# ASB14 Ankyrin repeat and SOCS box protein 14, Homo sapiens [A6NK59]

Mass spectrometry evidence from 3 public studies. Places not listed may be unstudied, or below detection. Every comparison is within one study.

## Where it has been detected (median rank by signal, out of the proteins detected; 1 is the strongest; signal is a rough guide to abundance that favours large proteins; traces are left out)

- soleus muscle; rank 2100 of 3600 (1 study)
- heart left ventricle; rank 3300 of 5500 (1 study)

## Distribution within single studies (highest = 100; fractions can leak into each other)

- RPMI-7951 cells 100, G-361 cells 70, SK-MEL-3 cells 65, A375 cells 26, down to SH-4 cells 11